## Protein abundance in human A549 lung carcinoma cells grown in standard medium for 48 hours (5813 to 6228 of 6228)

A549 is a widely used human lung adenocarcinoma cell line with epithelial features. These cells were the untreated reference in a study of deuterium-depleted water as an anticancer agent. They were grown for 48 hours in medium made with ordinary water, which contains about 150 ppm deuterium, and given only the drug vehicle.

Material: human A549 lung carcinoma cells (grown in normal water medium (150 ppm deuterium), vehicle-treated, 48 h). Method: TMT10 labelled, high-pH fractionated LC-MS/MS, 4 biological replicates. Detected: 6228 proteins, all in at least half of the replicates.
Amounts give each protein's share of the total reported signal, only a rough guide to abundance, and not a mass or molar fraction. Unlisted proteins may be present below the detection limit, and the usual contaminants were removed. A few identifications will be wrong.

5813. NTAN1 [4.9 ppm]
5814. CCDC85C [4.9 ppm]
5815. ATP5MF [4.9 ppm, detected in 2 of 4]
5816. NUFIP1 [4.9 ppm]
5817. RFX5 [4.9 ppm, detected in 2 of 4]
5818. ZFAND5 [4.9 ppm]
5819. PSEN1 [4.8 ppm]
5820. SCAND1 [4.8 ppm]
5821. MFSD6 [4.8 ppm]
5822. STX17 [4.8 ppm, detected in 2 of 4]
5823. NUBPL [4.8 ppm]
5824. HAUS4 [4.8 ppm, detected in 2 of 4]
5825. IQSEC2 [4.8 ppm, detected in 2 of 4]
5826. CEP128 [4.8 ppm]
5827. IFT88 [4.8 ppm]
5828. STXBP5 [4.8 ppm]
5829. ZKSCAN1 [4.8 ppm, detected in 2 of 4]
5830. MED13L [4.8 ppm]
5831. CCDC9B [4.8 ppm]
5832. TMEM160 [4.7 ppm]
5833. DROSHA [4.7 ppm]
5834. LARP6 [4.7 ppm]
5835. DMTN [4.7 ppm]
5836. ATP2A3 [4.7 ppm]
5837. BICRA [4.7 ppm]
5838. FBXW11/BTRC [4.7 ppm]
5839. TSC1 [4.7 ppm]
5840. KANSL1L [4.7 ppm, detected in 2 of 4]
5841. SLC12A9 [4.7 ppm]
5842. FARS2 [4.7 ppm]
5843. TASOR2 [4.7 ppm]
5844. CRTC1 [4.7 ppm]
5845. NEU1 [4.7 ppm]
5846. GLUL [4.6 ppm]
5847. RBPMS2 [4.6 ppm]
5848. SGF29 [4.6 ppm, detected in 2 of 4]
5849. CHD6 [4.6 ppm]
5850. FAM184A [4.6 ppm]
5851. TCHH [4.6 ppm]
5852. CLCN3 [4.6 ppm]
5853. ZNF618 [4.6 ppm]
5854. GPC6 [4.6 ppm]
5855. MIPOL1 [4.6 ppm, detected in 2 of 4]
5856. DERPC [4.6 ppm, detected in 2 of 4]
5857. MTMR12 [4.6 ppm, detected in 2 of 4]
5858. DCUN1D3 [4.6 ppm]
5859. MYC [4.6 ppm]
5860. LRCH1 [4.6 ppm]
5861. NKIRAS1 [4.6 ppm]
5862. CLN3 [4.5 ppm]
5863. RFWD3 [4.5 ppm]
5864. ANKS1A [4.5 ppm]
5865. INTS10 [4.5 ppm]
5866. AMY2B/AMY2A [4.5 ppm]
5867. SPC25 [4.5 ppm]
5868. USP13 [4.5 ppm]
5869. IL13RA1 [4.5 ppm]
5870. FGFR1OP2/SIKE1 [4.5 ppm, detected in 2 of 4]
5871. SMARCAL1 [4.5 ppm]
5872. MTO1 [4.5 ppm]
5873. VARS2 [4.4 ppm]
5874. ACYP2 [4.4 ppm]
5875. DCAF11 [4.4 ppm]
5876. COL2A1 [4.4 ppm]
5877. UBE2Q2 [4.4 ppm]
5878. RADX [4.4 ppm, detected in 2 of 4]
5879. PLCD1 [4.4 ppm, detected in 2 of 4]
5880. SYNC [4.4 ppm, detected in 2 of 4]
5881. ALG10B/ALG10 [4.4 ppm]
5882. TAF1 [4.4 ppm]
5883. DCAF10 [4.4 ppm]
5884. RILPL1 [4.3 ppm, detected in 2 of 4]
5885. ACOX3 [4.3 ppm, detected in 2 of 4]
5886. SYVN1 [4.3 ppm]
5887. TTC17 [4.3 ppm]
5888. B4GALNT1 [4.3 ppm]
5889. PBX1/PBX2/PBX3 [4.3 ppm]
5890. ZKSCAN7/ZNF154/ZNF773/… [4.3 ppm]
5891. RANBP6 [4.3 ppm]
5892. CASTOR1/CASTOR2 [4.3 ppm]
5893. DNAJC25 [4.2 ppm, detected in 2 of 4]
5894. CADM4 [4.2 ppm]
5895. DCAF6 [4.2 ppm]
5896. VPS41 [4.2 ppm, detected in 2 of 4]
5897. TAF5L [4.2 ppm]
5898. KATNIP [4.2 ppm, detected in 2 of 4]
5899. ZFYVE27 [4.2 ppm]
5900. DIS3L [4.2 ppm]
5901. COBLL1 [4.2 ppm]
5902. ABL2 [4.2 ppm]
5903. MAST2 [4.1 ppm, detected in 2 of 4]
5904. ATN1 [4.1 ppm]
5905. BCDIN3D [4.1 ppm]
5906. NAPRT [4.1 ppm]
5907. GPCPD1 [4.1 ppm]
5908. ARHGAP11A [4.1 ppm]
5909. PYROXD1 [4.1 ppm]
5910. SETMAR [4.1 ppm]
5911. CLN5 [4.1 ppm]
5912. SLC16A2 [4.1 ppm]
5913. ASXL2 [4.1 ppm]
5914. KDM6A [4.1 ppm]
5915. TGFBRAP1 [4.1 ppm]
5916. SLC2A3/SLC2A14 [4 ppm]
5917. KMT2D [4 ppm]
5918. TLE3 [4 ppm]
5919. BLOC1S5 [4 ppm]
5920. MTARC2 [4 ppm, detected in 2 of 4]
5921. DTL [4 ppm, detected in 2 of 4]
5922. PIK3C2B [4 ppm]
5923. LDB1 [3.9 ppm, detected in 2 of 4]
5924. CADPS [3.9 ppm, detected in 2 of 4]
5925. ALS2 [3.9 ppm]
5926. RAB3IL1 [3.9 ppm]
5927. IMPACT [3.9 ppm]
5928. WDSUB1 [3.9 ppm, detected in 2 of 4]
5929. CCM2 [3.9 ppm]
5930. SMYD2 [3.9 ppm]
5931. MKRN1 [3.9 ppm]
5932. ITGB3 [3.9 ppm]
5933. RRN3/RRN3P2 [3.8 ppm]
5934. ANKRD13A [3.8 ppm]
5935. DEAF1 [3.8 ppm]
5936. ZNF106 [3.8 ppm]
5937. ITFG2 [3.8 ppm]
5938. NR2F2/NR2F1 [3.8 ppm]
5939. TAF12 [3.8 ppm]
5940. RNF7 [3.8 ppm]
5941. WDR6 [3.8 ppm, detected in 2 of 4]
5942. TIMM10B [3.8 ppm]
5943. NGRN [3.8 ppm]
5944. RNF10 [3.8 ppm]
5945. FZD6 [3.8 ppm]
5946. LIPH [3.7 ppm]
5947. MCEE [3.7 ppm]
5948. TRAM2 [3.7 ppm]
5949. ANKRD40 [3.7 ppm]
5950. RPAP1 [3.7 ppm, detected in 2 of 4]
5951. CREBBP [3.7 ppm]
5952. CEP192 [3.7 ppm]
5953. PPP2R5A [3.7 ppm]
5954. TMOD2 [3.7 ppm, detected in 2 of 4]
5955. MED22 [3.6 ppm]
5956. LMBRD2 [3.6 ppm]
5957. MTF2 [3.6 ppm, detected in 2 of 4]
5958. VASN [3.6 ppm]
5959. TMC7 [3.6 ppm]
5960. ITGB1BP1 [3.6 ppm]
5961. PRKX [3.6 ppm, detected in 2 of 4]
5962. NOL3 [3.6 ppm]
5963. MAD2L1BP [3.6 ppm, detected in 2 of 4]
5964. TRIM27 [3.6 ppm]
5965. ARHGAP29 [3.5 ppm]
5966. APBB1 [3.5 ppm, detected in 2 of 4]
5967. UBL3 [3.5 ppm]
5968. RSBN1 [3.5 ppm]
5969. MAGI3 [3.5 ppm]
5970. NMNAT1 [3.5 ppm]
5971. CRYAB [3.5 ppm]
5972. UBR3 [3.5 ppm]
5973. METTL26 [3.4 ppm]
5974. PDCD7 [3.4 ppm]
5975. RNASEH1 [3.4 ppm]
5976. INAVA [3.4 ppm, detected in 2 of 4]
5977. PTPN3 [3.4 ppm]
5978. HGSNAT [3.4 ppm]
5979. MOCOS [3.4 ppm]
5980. CACUL1 [3.3 ppm]
5981. C1orf43/MPHOSPH9 [3.3 ppm]
5982. GAMT [3.3 ppm, detected in 2 of 4]
5983. GRPEL2 [3.3 ppm, detected in 2 of 4]
5984. SLC12A6 [3.3 ppm, detected in 2 of 4]
5985. THSD7A [3.3 ppm]
5986. RNF167 [3.3 ppm]
5987. DCLK2 [3.3 ppm]
5988. NUDT18 [3.3 ppm]
5989. BORCS7 [3.3 ppm]
5990. CRY1 [3.3 ppm, detected in 2 of 4]
5991. SYNPO2 [3.3 ppm]
5992. ESPL1 [3.3 ppm]
5993. PROCR [3.3 ppm]
5994. PLCG2 [3.3 ppm]
5995. KLF10 [3.2 ppm]
5996. ZNF462 [3.2 ppm]
5997. NPAT [3.2 ppm, detected in 2 of 4]
5998. ANKRD50 [3.2 ppm]
5999. VPS39 [3.2 ppm]
6000. FAM89A [3.2 ppm]
6001. EPB41 [3.2 ppm]
6002. CENPH [3.2 ppm]
6003. XRCC3 [3.2 ppm]
6004. NDUFAF1 [3.2 ppm]
6005. ZNF24 [3.2 ppm, detected in 2 of 4]
6006. USP19 [3.2 ppm]
6007. SIAE [3.1 ppm]
6008. FOXJ3 [3.1 ppm]
6009. INTS5 [3.1 ppm]
6010. ZNF432/ZNF71/ZNF490/… [3.1 ppm, detected in 2 of 4]
6011. TBC1D8 [3.1 ppm]
6012. CTDSPL2 [3.1 ppm]
6013. JCAD [3 ppm]
6014. INPP5A [3 ppm]
6015. CEP89 [3 ppm]
6016. TRAF3 [3 ppm]
6017. METTL17 [3 ppm, detected in 2 of 4]
6018. PIK3R2 [3 ppm, detected in 2 of 4]
6019. PAAT [3 ppm]
6020. PHACTR2 [2.9 ppm]
6021. TMEM51 [2.9 ppm, detected in 2 of 4]
6022. SCAP [2.9 ppm, detected in 2 of 4]
6023. CCDC71L [2.9 ppm, detected in 2 of 4]
6024. SFT2D3 [2.9 ppm, detected in 2 of 4]
6025. WDR7 [2.9 ppm]
6026. ZBED1 [2.9 ppm, detected in 2 of 4]
6027. ARRDC1 [2.9 ppm]
6028. PCNX3 [2.9 ppm]
6029. EOGT [2.9 ppm]
6030. R3HDM2 [2.9 ppm]
6031. NOTCH1 [2.8 ppm]
6032. SEPHS2 [2.8 ppm, detected in 2 of 4]
6033. PHAF1 [2.8 ppm]
6034. CHPF2 [2.8 ppm, detected in 2 of 4]
6035. DRAM1 [2.8 ppm, detected in 2 of 4]
6036. TEP1 [2.8 ppm, detected in 2 of 4]
6037. PIGQ [2.8 ppm]
6038. DENND5B [2.8 ppm]
6039. KCTD18 [2.8 ppm]
6040. ID1 [2.8 ppm]
6041. SIRT6 [2.7 ppm, detected in 2 of 4]
6042. SIPA1 [2.7 ppm]
6043. SMOX [2.7 ppm, detected in 2 of 4]
6044. TAF8 [2.7 ppm, detected in 2 of 4]
6045. TMEM120A [2.6 ppm]
6046. SYTL2 [2.6 ppm]
6047. CUL7 [2.6 ppm]
6048. MON1B [2.6 ppm]
6049. PCED1B [2.6 ppm, detected in 2 of 4]
6050. VSIR [2.6 ppm, detected in 2 of 4]
6051. TONSL [2.6 ppm]
6052. MBIP [2.5 ppm]
6053. PJA2 [2.5 ppm]
6054. TUBGCP5 [2.5 ppm]
6055. NTAQ1 [2.5 ppm]
6056. TRIM59 [2.5 ppm]
6057. EVI5 [2.5 ppm]
6058. ZBTB1 [2.5 ppm]
6059. NRDE2 [2.5 ppm]
6060. SCD5 [2.5 ppm]
6061. PACC1 [2.5 ppm]
6062. GTF3A [2.5 ppm]
6063. NDFIP1 [2.5 ppm, detected in 2 of 4]
6064. KMT2C [2.4 ppm]
6065. ACAD11 [2.4 ppm]
6066. RERE [2.4 ppm]
6067. RAP1GAP2 [2.4 ppm]
6068. DGKZ [2.4 ppm]
6069. MTR [2.4 ppm]
6070. ZNRF2 [2.4 ppm]
6071. RPS6KA5 [2.4 ppm]
6072. SECISBP2 [2.4 ppm]
6073. LAMC2 [2.4 ppm]
6074. MYO9A [2.4 ppm]
6075. CYBRD1 [2.3 ppm]
6076. DCP2 [2.3 ppm, detected in 2 of 4]
6077. SGO2 [2.3 ppm]
6078. ABRAXAS1 [2.3 ppm]
6079. PHKA2 [2.3 ppm]
6080. RTKN [2.3 ppm]
6081. C2orf76 [2.3 ppm, detected in 2 of 4]
6082. SEC14L1 [2.2 ppm]
6083. C3 [2.2 ppm]
6084. C9orf40 [2.2 ppm]
6085. EYA3 [2.2 ppm]
6086. VMA22 [2.2 ppm]
6087. NABP2 [2.2 ppm]
6088. HOOK2 [2.2 ppm]
6089. CELSR1 [2.2 ppm]
6090. ALPK2 [2.2 ppm, detected in 2 of 4]
6091. PTPRA [2.2 ppm]
6092. MTIF3 [2.2 ppm]
6093. MDK [2.2 ppm]
6094. EFEMP1 [2.2 ppm]
6095. RALGAPA2 [2.1 ppm]
6096. RUSC2 [2.1 ppm]
6097. TAF4 [2.1 ppm, detected in 2 of 4]
6098. IRAK2 [2.1 ppm]
6099. ZNF316 [2.1 ppm]
6100. MLLT10 [2.1 ppm]
6101. RAVER2 [2.1 ppm]
6102. ZNF768 [2.1 ppm, detected in 2 of 4]
6103. CEP250 [2.1 ppm]
6104. ADCK5 [2.1 ppm]
6105. STRIP2 [2 ppm, detected in 2 of 4]
6106. HECW1 [2 ppm]
6107. SAC3D1 [2 ppm]
6108. DYNC2I2 [2 ppm]
6109. PDE1C [2 ppm]
6110. GARRE1 [2 ppm]
6111. NDEL1 [2 ppm, detected in 3 of 4]
6112. LIN9 [1.9 ppm]
6113. SIPA1L1 [1.9 ppm]
6114. HOMER1 [1.9 ppm]
6115. FSTL3 [1.9 ppm, detected in 2 of 4]
6116. TNKS [1.9 ppm]
6117. ADAM15 [1.8 ppm, detected in 2 of 4]
6118. ORMDL3 [1.8 ppm, detected in 3 of 4]
6119. SLC20A2 [1.8 ppm]
6120. ATG2A [1.8 ppm]
6121. CNNM1 [1.8 ppm, detected in 3 of 4]
6122. LSM11 [1.8 ppm, detected in 2 of 4]
6123. CDCA3 [1.7 ppm]
6124. OGFOD3 [1.7 ppm, detected in 2 of 4]
6125. MZT2B/MZT2A [1.7 ppm]
6126. RNF216 [1.7 ppm]
6127. BRPF1 [1.7 ppm]
6128. PTPRK [1.7 ppm, detected in 2 of 4]
6129. SP110 [1.7 ppm]
6130. SMPD2 [1.7 ppm]
6131. RAPGEF1 [1.7 ppm]
6132. HID1 [1.7 ppm, detected in 2 of 4]
6133. BRD1 [1.7 ppm]
6134. PLD2 [1.7 ppm]
6135. TEX9 [1.7 ppm]
6136. KEAP1 [1.6 ppm, detected in 2 of 4]
6137. GPR180 [1.6 ppm]
6138. DFFB [1.6 ppm, detected in 2 of 4]
6139. CENPT [1.6 ppm, detected in 2 of 4]
6140. ZNF655 [1.6 ppm]
6141. KDM4B [1.5 ppm, detected in 2 of 4]
6142. GSTCD [1.5 ppm, detected in 2 of 4]
6143. PUS7L [1.5 ppm, detected in 2 of 4]
6144. ITPKC [1.5 ppm]
6145. ELOVL7 [1.5 ppm, detected in 3 of 4]
6146. CDKN1B [1.5 ppm, detected in 2 of 4]
6147. C2orf69 [1.5 ppm]
6148. TRPM7 [1.4 ppm, detected in 2 of 4]
6149. GRB7 [1.4 ppm]
6150. HNMT [1.4 ppm]
6151. NOMO3 [1.4 ppm, detected in 2 of 4]
6152. FST [1.4 ppm]
6153. FBXL17 [1.4 ppm]
6154. SLC30A5 [1.4 ppm, detected in 2 of 4]
6155. PTPN13 [1.4 ppm]
6156. RSPRY1 [1.4 ppm]
6157. MEGF8 [1.3 ppm]
6158. FAM8A1 [1.3 ppm]
6159. TADA2B [1.3 ppm, detected in 2 of 4]
6160. WDR59 [1.3 ppm, detected in 2 of 4]
6161. RBL2 [1.3 ppm]
6162. P4HA3 [1.3 ppm]
6163. AEBP2 [1.3 ppm, detected in 2 of 4]
6164. FBXO6 [1.3 ppm]
6165. LIN28B [1.2 ppm]
6166. CDC6 [1.2 ppm, detected in 2 of 4]
6167. RPP25 [1.2 ppm, detected in 2 of 4]
6168. RIN2 [1.2 ppm, detected in 2 of 4]
6169. LATS1 [1.2 ppm, detected in 2 of 4]
6170. ZNF131 [1.2 ppm, detected in 2 of 4]
6171. OSGEPL1 [1.1 ppm, detected in 2 of 4]
6172. RLIM [1.1 ppm, detected in 2 of 4]
6173. HCFC2 [1.1 ppm, detected in 2 of 4]
6174. IGFBP5 [1.1 ppm, detected in 2 of 4]
6175. MICA [1.1 ppm, detected in 2 of 4]
6176. PYGO1 [1.1 ppm]
6177. SASH1 [1.1 ppm]
6178. LZTS2 [1.1 ppm, detected in 2 of 4]
6179. VMA12 [1.1 ppm]
6180. SNAPC4 [1.1 ppm, detected in 2 of 4]
6181. ETAA1 [1 ppm]
6182. SCHIP1 [1 ppm, detected in 2 of 4]
6183. CNTROB [1 ppm]
6184. TAF5 [1 ppm, detected in 2 of 4]
6185. SNX13 [1 ppm]
6186. FBXO11 [0.99 ppm, detected in 2 of 4]
6187. EEF1AKMT2 [0.98 ppm, detected in 2 of 4]
6188. DNMT3A [0.96 ppm, detected in 2 of 4]
6189. FAM117B [0.94 ppm]
6190. EPCAM [0.94 ppm, detected in 2 of 4]
6191. DOCK6 [0.94 ppm, detected in 2 of 4]
6192. ALMS1 [0.91 ppm, detected in 2 of 4]
6193. TSC22D1 [0.9 ppm, detected in 2 of 4]
6194. PRDM15 [0.9 ppm]
6195. MACROD1 [0.9 ppm, detected in 2 of 4]
6196. TCF3 [0.88 ppm]
6197. CCND3 [0.87 ppm]
6198. CREBZF [0.86 ppm, detected in 2 of 4]
6199. THUMPD2 [0.84 ppm, detected in 2 of 4]
6200. ING2 [0.84 ppm, detected in 2 of 4]
6201. REST [0.72 ppm, detected in 2 of 4]
6202. PRICKLE3 [0.66 ppm, detected in 2 of 4]
6203. STEAP2 [0.65 ppm, detected in 2 of 4]
6204. VMP1 [0.63 ppm, detected in 2 of 4]
6205. SH3BP5 [0.62 ppm, detected in 2 of 4]
6206. ARL5B/ARL5A [0.62 ppm, detected in 2 of 4]
6207. TIMM22 [0.62 ppm, detected in 2 of 4]
6208. RMDN2 [0.62 ppm, detected in 2 of 4]
6209. SLC46A1 [0.62 ppm]
6210. RGS3 [0.59 ppm, detected in 2 of 4]
6211. DCAF5 [0.59 ppm]
6212. MAGI1 [0.57 ppm]
6213. ERRFI1 [0.55 ppm]
6214. NHSL1 [0.5 ppm]
6215. PLEKHA3 [0.5 ppm]
6216. SLX4IP [0.49 ppm]
6217. TSPAN31 [0.46 ppm, detected in 2 of 4]
6218. DYNC2I1 [0.45 ppm, detected in 2 of 4]
6219. XRCC2 [0.4 ppm, detected in 2 of 4]
6220. SPICE1 [0.36 ppm, detected in 2 of 4]
6221. TBC1D17 [0.32 ppm, detected in 2 of 4]
6222. MAST4 [0.32 ppm, detected in 2 of 4]
6223. EPC1 [0.24 ppm, detected in 2 of 4]
6224. ORC1 [0.23 ppm]
6225. BAK1 [0.18 ppm, detected in 2 of 4]
6226. APBB2 [0.18 ppm, detected in 2 of 4]
6227. SLC38A7 [0.17 ppm, detected in 2 of 4]
6228. APLF [0.15 ppm]